## Proteome of seedling leaves from an osmotic-sensitive popcorn maize inbred line (Zea mays) under control conditions [1-298 of 1492]

Seven-day-old seedlings of popcorn maize inbred line 1877-3 were grown without PEG, and their shoot (leaf) tissue was collected for label-free proteomics. This line was chosen because its germination and seedling growth are strongly impaired by PEG-induced osmotic stress, in contrast to a tolerant line studied alongside it. The sample is the unstressed baseline for the sensitive genotype.

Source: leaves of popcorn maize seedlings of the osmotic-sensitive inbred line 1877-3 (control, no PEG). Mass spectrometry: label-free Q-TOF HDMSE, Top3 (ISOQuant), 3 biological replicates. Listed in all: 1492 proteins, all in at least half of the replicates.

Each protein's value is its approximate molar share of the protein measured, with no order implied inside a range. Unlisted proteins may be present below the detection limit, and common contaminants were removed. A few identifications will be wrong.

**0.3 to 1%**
gene name,description
A0A804M0C2,Chlorophyll a-b binding protein_ chloroplastic
A0A804QMV1,ATP synthase subunit beta
A0A804UF37,Uncharacterized protein
atpA,"ATP synthase subunit alpha, chloroplastic"
atpB,"ATP synthase subunit beta, chloroplastic"
BX9,DIMBOA UDP-glucosyltransferase BX9
ENO1,Enolase 1
FRK2,Fructokinase-2
GAPA,"Glyceraldehyde-3-phosphate dehydrogenase A, chloroplastic"
glp1,Germin-like protein
GLU2,"4-hydroxy-7-methoxy-3-oxo-3,4-dihydro-2H-1,4-benzoxazin-2-yl glucoside beta-D-glucosidase 2, chloroplastic"
GRF1,14-3-3-like protein GF14-6
LOC100191178,GDSL esterase/lipase
LOC100191846,UTP--glucose-1-phosphate uridylyltransferase
LOC100192462,Aspartyl protease AED3
LOC100193804,40S ribosomal protein S12
LOC100217217,thioredoxin-dependent peroxiredoxin
LOC100273196,Fructose-bisphosphate aldolase
LOC100274579,Phosphoglycerate kinase
LOC100282150,Adenosylhomocysteinase
LOC100282665,FAD/NAD(P)-binding oxidoreductase
LOC100282918,Small ribosomal subunit protein uS2
LOC100285887,L-ascorbate peroxidase
LOC103627222,Peptidyl-prolyl cis-trans isomerase
LOC103630297,RuBisCO large subunit-binding protein subunit alpha_ chloroplastic
LOC103650526,Heat shock 70 kDa protein 3
LOC541942,5-methyltetrahydropteroyltriglutamate--homocysteine S-methyltransferase
LOC542261,Fructose-bisphosphate aldolase
LOC542414,"4-hydroxy-7-methoxy-3-oxo-3,4-dihydro-2H-1,4-benzoxazin-2-yl glucosidebeta-D-glucosidase"
LOX,Lipoxygenase
LOX6,Lipoxygenase
ndpk1,Nucleoside diphosphate kinase 1
pcr1,NADPH-protochlorophyllide oxidoreductase
PRO4,Profilin-4
psaC,Photosystem I iron-sulfur center
Q08062,"Malate dehydrogenase, cytoplasmic"
rbcL,Ribulose bisphosphate carboxylase large chain
RBCS,"Ribulose bisphosphate carboxylase small subunit, chloroplastic"
SBP1,Herbicide safener binding protein
SODCC.3,Superoxide dismutase [Cu-Zn] 4A
UPTG,Probable UDP-arabinopyranose mutase 1
ZEAMMB73_Zm00001d004342,Natterin-4
ZEAMMB73_Zm00001d012675,glutathione transferase
ZEAMMB73_Zm00001d017271,Adenosine kinase
ZEAMMB73_Zm00001d024281,Polyamine oxidase1
ZEAMMB73_Zm00001d031899,malate dehydrogenase (NADP(+))
ZEAMMB73_Zm00001d033591,Heat shock 70 kDa protein 6 chloroplastic
ZEAMMB73_Zm00001d036535,Oxygen evolving complex 33kDa subunit
ZEAMMB73_Zm00001d038163,pyruvate_ phosphate dikinase
ZEAMMB73_Zm00001d038547,glutamate-1-semialdehyde 2_1-aminomutase
ZEAMMB73_Zm00001d038579,Phosphoglycerate kinase

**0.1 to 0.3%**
symbol,protein
A0A804MJF9,O-methyltransferase ZRP4
A0A804MZR1,phosphoglycerate mutase (2_3-diphosphoglycerate-independent)
A0A804NRX6,thioredoxin-dependent peroxiredoxin
A0A804NTN9,ATP-dependent Clp protease proteolytic subunit
A0A804PMY3,Photosystem II protein D1
A0A804PV51,chitinase
A0A804Q515,23 kDa subunit of oxygen evolving system of photosystem II
A0A804QEM1,Chlorophyll a-b binding protein_ chloroplastic
A0A804QKB1,Triosephosphate isomerase_ cytosolic
ADF3,Actin-depolymerizing factor 3
ANT2,"ADP,ATP carrier protein 2, mitochondrial"
B4F8P6,Malic enzyme
B4FRC6,Peptidase A1 domain-containing protein
B4FT85,Isochorismate synthase 1
BMY1,Beta-amylase
BX6,DIBOA-glucoside dioxygenase BX6
BX7,TRIBOA-glucoside O-methyltransferase BX7
Bx8,DIMBOA UDP-glucosyltransferase BX8
CAT3,Catalase isozyme 3
cl2-1,Legumin-like protein
COMT,Caffeic acid 3-O-methyltransferase
CPN60I,"Chaperonin CPN60-1, mitochondrial"
CRT,Calreticulin
EF1-A,Elongation factor 1-alpha
FRK1,Fructokinase-1
GAPC1,"Glyceraldehyde-3-phosphate dehydrogenase 1, cytosolic"
gln1-3,Glutamine synthetase
GO1,Glycolate oxidase 1
H4C7,Histone H4
HSP90-2,HSP protein
L-FNRII,Ferredoxin--NADP reductase_ chloroplastic
Lhcb4*1,Chlorophyll a-b binding protein_ chloroplastic
LOC100037748,Tr-type G domain-containing protein
LOC100191140,hydroxymethylbilane synthase
LOC100191222,Triosephosphate isomerase
LOC100191248,Chaperonin
LOC100191390,beta-glucosidase
LOC100191400,Eukaryotic aspartyl protease family protein
LOC100191512,Acyltransferase
LOC100191561,Actin-7
LOC100191681,60S ribosomal protein L2
LOC100191684,Oxygen-evolving enhancer protein 1
LOC100191838,S-adenosylmethionine synthase
LOC100191900,Glyceraldehyde-3-phosphate dehydrogenase
LOC100192117,Pathogenesis-related protein 10
LOC100192599,Rhodanese domain-containing protein
LOC100192779,Plastocyanin
LOC100192829,Enoyl-[acyl-carrier-protein] reductase
LOC100193626,Arginine decarboxylase
LOC100193695,Ketol-acid reductoisomerase
LOC100194135,Agglutinin domain-containing protein
LOC100194344,Large ribosomal subunit protein uL15/eL18 domain-containing protein
LOC100194360,S-adenosylmethionine synthase
LOC100216599,Aconitate hydratase
LOC100216946,Guanine nucleotide-binding protein beta subunit-like protein
LOC100217223,Diaminopimelate decarboxylase
LOC100272336,Tubulin beta chain
LOC100272648,Elongation factor 2
LOC100272911,Heat shock 70 kDa protein 5
LOC100272913,Fructose-bisphosphate aldolase
LOC100272927,inorganic diphosphatase
LOC100273118,Small ribosomal subunit protein eS1
LOC100273263,cinnamyl-alcohol dehydrogenase
LOC100273354,plastoquinol--plastocyanin reductase
LOC100273676,dihydroxy-acid dehydratase
LOC100274039,Early nodulin-like protein 16
LOC100274264,Malate dehydrogenase
LOC100274318,Mitochondrial dicarboxylate/tricarboxylate transporter DTC
LOC100274365,ribulose-phosphate 3-epimerase
LOC100274453,Chlorophyll a-b binding protein_ chloroplastic
LOC100274533,50S ribosomal protein L10 chloroplastic
LOC100277106,DUF642 domain-containing protein
LOC100277261,50S ribosomal protein L12-1
LOC100277287,2_3-dimethylmalate lyase
LOC100277743,Triacylglycerol lipase-like 1
LOC100279982,Uncharacterized protein
LOC100280285,Pectinesterase
LOC100280410,Chlorophyll a-b binding protein_ chloroplastic
LOC100280585,Guanine nucleotide-binding protein beta subunit-like protein
LOC100280657,Large ribosomal subunit protein uL4 C-terminal domain-containing protein
LOC100280729,Fasciclin-like arabinogalactan protein 2
LOC100280933,Subtilisin-chymotrypsin inhibitor CI-1B
LOC100281315,NAC-A/B domain-containing protein
LOC100281701,RuBisCO large subunit-binding protein subunit alpha
LOC100282063,Dirigent protein
LOC100282105,Proteasome subunit beta
LOC100282190,Pyrophosphate--fructose 6-phosphate 1-phosphotransferase subunit beta
LOC100282351,60S ribosomal protein L12
LOC100282430,Ribosomal protein L19
LOC100282592,Co-chaperone protein p23
LOC100282625,Aminotransferase class I/classII domain-containing protein
LOC100282706,Proteasome subunit alpha type
LOC100282806,RRM domain-containing protein
LOC100282831,Fe2OG dioxygenase domain-containing protein
LOC100282843,GTP-binding nuclear protein
LOC100282847,UDP-glucose 6-dehydrogenase
LOC100282885,Elongation factor 1-beta
LOC100282887,Peptidyl-prolyl cis-trans isomerase
LOC100283284,Cysteine protease 1
LOC100283327,Photosystem I reaction center subunit IV A
LOC100283329,Succinate--CoA ligase
LOC100283382,Peroxidase
LOC100283392,Glutaredoxin-dependent peroxiredoxin
LOC100283445,LL-diaminopimelate aminotransferase
LOC100283716,T-complex protein 1 subunit alpha
LOC100283777,S1 motif domain-containing protein
LOC100283778,RRM domain-containing protein
LOC100283964,Malonyl CoA-acyl carrier protein transacylase
LOC100284040,Elongation factor Tu
LOC100284269,dihydrolipoyllysine-residue succinyltransferase
LOC100284287,O-methyltransferase ZRP4
LOC100284619,hydroxymethylbilane synthase
LOC100284817,Phosphoserine aminotransferase
LOC100284846,Dihydroflavonol-4-reductase
LOC100284967,VWFA domain-containing protein
LOC100285257,60S ribosomal protein L27a-2
LOC100285398,Beta-propeller domain of methanol dehydrogenase type
LOC100285487,peptidylprolyl isomerase
LOC100286020,"Photosystem I reaction center subunit psaK, chloroplastic"
LOC100286306,Vacuolar proton pump subunit B
LOC100286342,Proteasome subunit beta
LOC100304239,Actin-7
LOC100381303,Tubulin alpha chain
LOC100381341,NADPH-protochlorophyllide oxidoreductase
LOC100382805,Glucose-6-phosphate isomerase
LOC100383971,Chaperonin10
LOC100857032,Cold shock protein 2
LOC101027258,60S ribosomal protein L3
LOC103625835,Photosystem I reaction center subunit III
LOC103626513,TCTP domain-containing protein
LOC103626681,V-type proton ATPase catalytic subunit A
LOC103635086,ATP citrate synthase
LOC103635817,Phosphoglycerate kinase
LOC103639279,L-ascorbate peroxidase
LOC103639924,Uncharacterized protein
LOC103643291,14-3-3-like protein
LOC103644298,Elongation factor 2
LOC103647533,Heat shock protein 90-2
LOC103649688,Alba DNA/RNA-binding protein
LOC103650536,DUF538 family protein
LOC103653580,Peptidyl-prolyl cis-trans isomerase
LOC107648855,23 kDa subunit of oxygen evolving system of photosystem II
LOC541699,6-phosphogluconate dehydrogenase_ decarboxylating
LOC541791,Photosystem I reaction center subunit II_ chloroplastic
LOC541990,glutathione transferase
LOC542115,Lactoylglutathione lyase
LOC542126,Photosystem II subunit PsbS1
LOC542185,Chaperonin 60 subunit beta 2 chloroplastic
LOC542290,Glyceraldehyde-3-phosphate dehydrogenase
LOC542320,Chlorophyll a-b binding protein_ chloroplastic
LOC542321,Chlorophyll a-b binding protein_ chloroplastic
LOC542333,Glyceraldehyde-3-phosphate dehydrogenase
LOC542341,40S ribosomal protein S8
LOC542348,RNA helicase
LOC542357,Proliferating cell nuclear antigen
LOC542395,Tubulin alpha chain
LOC542417,Tubulin beta chain
LOC542420,Calmodulin
LOC542476,L-ascorbate peroxidase
LOC542519,peptidylprolyl isomerase
LOC542606,Uroporphyrinogen decarboxylase
LOC542607,Pyruvate dehydrogenase E1 component subunit beta
LOC542617,40S ribosomal protein S27
LOC542631,glutathione transferase
LOC542716,Chlorophyll a-b binding protein_ chloroplastic
LOC542718,Glyceraldehyde-3-phosphate dehydrogenase
LOC732806,Restorer of fertility2
LOC732812,ADP-ribosylation factor
LOC732841,Mg-protoporphyrin IX chelatase
LOX10,Lipoxygenase
lox2,Lipoxygenase
NBP,Nucleic acid-binding protein
P06671,"Chlorophyll a-b binding protein, chloroplastic"
P0C1M0,"ATP synthase subunit gamma, chloroplastic"
P12863,"Triosephosphate isomerase, cytosolic"
P30755,Histone H2B.1
P49087,V-type proton ATPase catalytic subunit A
P80608,Cysteine synthase
P80617,Unknown protein from spot 207 of 2D-PAGE of etiolated coleoptile
P93804,"Phosphoglucomutase, cytoplasmic 1"
PAL1,Phenylalanine/tyrosine ammonia-lyase
PDIL1-1,Protein disulfide-isomerase
PEP1,Phosphoenolpyruvate carboxylase 1
PER42,Peroxidase 42
petA,Cytochrome f
PHYT,Phytase
PIP2-2,Aquaporin PIP2-2
PPDK1,"Pyruvate, phosphate dikinase 1, chloroplastic"
psaB,Photosystem I P700 chlorophyll a apoprotein A2
psbB,Photosystem II CP47 reaction center protein
psbC,Photosystem II CP43 reaction center protein
psbD_1,Photosystem II D2 protein
psbE,Cytochrome b559 subunit alpha
Q7SIC9,"Transketolase, chloroplastic"
Q9SE94,Methylenetetrahydrofolate reductase (NADH) 1
Q9ZT66,"Endo-1,3;1,4-beta-D-glucanase"
RP-P0,Large ribosomal subunit protein uL10
rpl14,Large ribosomal subunit protein uL14c
RPS4,Small ribosomal subunit protein eS4
SH-1,Sucrose synthase 1
SUS1,Sucrose synthase 2
TCTP,Translationally-controlled tumor protein homolog
TIF5A,Eukaryotic translation initiation factor 5A
TUBB7,Tubulin beta-7 chain
UBF9,Ubiquitin-ribosomal protein eS31 fusion protein
YPTM2,GTP-binding protein YPTM2
ZEAMMB73_Zm00001d005812,Chaperonin
ZEAMMB73_Zm00001d007604,Patatin
ZEAMMB73_Zm00001d008377,Putative alcohol dehydrogenase superfamily protein
ZEAMMB73_Zm00001d009638,Ketol-acid reductoisomerase
ZEAMMB73_Zm00001d009774,Nucleoside diphosphate kinase
ZEAMMB73_Zm00001d014715,Delta-aminolevulinic acid dehydratase
ZEAMMB73_Zm00001d018370,Leucine aminopeptidase 2 chloroplastic
ZEAMMB73_Zm00001d018633,pyridoxal 5'-phosphate synthase (glutamine hydrolyzing)
ZEAMMB73_Zm00001d019518,Photosystem I reaction center subunit IV A
ZEAMMB73_Zm00001d022457,Peroxidase
ZEAMMB73_Zm00001d022513,Elongation factor 1-beta
ZEAMMB73_Zm00001d024014,Zinc finger (C3HC4-type RING finger) family protein
ZEAMMB73_Zm00001d026501,Glutamine synthetase
ZEAMMB73_Zm00001d028282,Cytochrome P450 CYP74A19
ZEAMMB73_Zm00001d028562,fructose-bisphosphatase
ZEAMMB73_Zm00001d030373,phosphopyruvate hydratase
ZEAMMB73_Zm00001d035761,Peptidyl-prolyl cis-trans isomerase
ZEAMMB73_Zm00001d035937,Chaperonin 60 subunit beta 2 chloroplastic
ZEAMMB73_Zm00001d036959,Elongation factor gamma1
ZEAMMB73_Zm00001d037573,USP family protein
ZEAMMB73_Zm00001d041119,Heat shock 70 kDa protein 6 chloroplastic
ZEAMMB73_Zm00001d041657,OSJNBa0024J22.14-like protein
ZEAMMB73_Zm00001d041663,Jasmonate-induced protein
ZEAMMB73_Zm00001d042282,Aldolase-type TIM barrel family protein
ZEAMMB73_Zm00001d044614,Clathrin heavy chain
ZEAMMB73_Zm00001d046184,Peroxidase
ZEAMMB73_Zm00001d046682,Glutaredoxin-dependent peroxiredoxin
ZEAMMB73_Zm00001d047477,Nascent polypeptide-associated complex alpha subunit-like protein
ZEAMMB73_Zm00001d049234,Serine hydroxymethyltransferase

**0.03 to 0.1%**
symbol,protein name
LOC100191806,Proteasome subunit beta
LOC100192861,Elongation factor Ts_ mitochondrial
LOC100217069,Nascent polypeptide-associated complex subunit alpha-like protein 3
LOC100272829,Cysteine synthase
LOC100273659,Glutathione reductase
LOC100283007,geranylgeranyl diphosphate reductase
LOC100283846,CBS domain protein
LOC100501585,monodehydroascorbate reductase (NADH)
LOC103643355,Small ribosomal subunit protein uS5c
LOC542343,Non-specific lipid-transfer protein
LOC542530,Chlorophyll a-b binding protein_ chloroplastic
RPP1A,Large ribosomal subunit protein P1

Photosynthetic machinery is prominent, including chloroplast ATP synthase, Rubisco, the 33 kDa oxygen-evolving complex subunit, photosystem I subunit PsaC and chlorophyll a/b-binding proteins. Protochlorophyllide oxidoreductase and glutamate-1-semialdehyde aminomutase, both enzymes of chlorophyll synthesis, point to actively greening young leaves. A germin-like protein, lipoxygenases and benzoxazinoid glucosidases are also prominent, together with antioxidant enzymes such as Cu-Zn superoxide dismutase, ascorbate peroxidase and peroxiredoxin.